Dmel\CG9451 (GH28721p), Drosophila melanogaster

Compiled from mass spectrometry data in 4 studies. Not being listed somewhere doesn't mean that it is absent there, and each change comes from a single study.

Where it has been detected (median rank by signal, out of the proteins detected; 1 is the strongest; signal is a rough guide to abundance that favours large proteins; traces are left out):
head [rank 2000 of 5100 (2 studies, 1900 to 2000)]
larva [rank 2800 of 5100 (2 studies, 2500 to 3200)]
prepupa [rank 4300 of 6900 (1 study)]